**Francisella tularensis FTN_0410 – Aminotransferase [A0Q4Z8]**

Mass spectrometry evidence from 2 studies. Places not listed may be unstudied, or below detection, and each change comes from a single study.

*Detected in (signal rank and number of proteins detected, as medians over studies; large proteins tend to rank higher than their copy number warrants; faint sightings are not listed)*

* cultured cells  no. 60 of 1300 (1 study)

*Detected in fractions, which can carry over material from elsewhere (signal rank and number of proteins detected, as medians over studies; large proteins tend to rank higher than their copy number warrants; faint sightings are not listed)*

* cultured cells, membranes  no. 280 of 1100 (1 study)

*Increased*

* membrane-enriched fraction of Francisella tularensis subsp. novicida U112 cultures; lpxD1 null mutant vs wild type, both at 21 °C: 1.5-fold (n=3)

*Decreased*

* membrane-enriched fraction of Francisella tularensis subsp. novicida U112 cultures; lpxD1 null mutant vs wild type, both at 18 °C: 1.8-fold (n=3)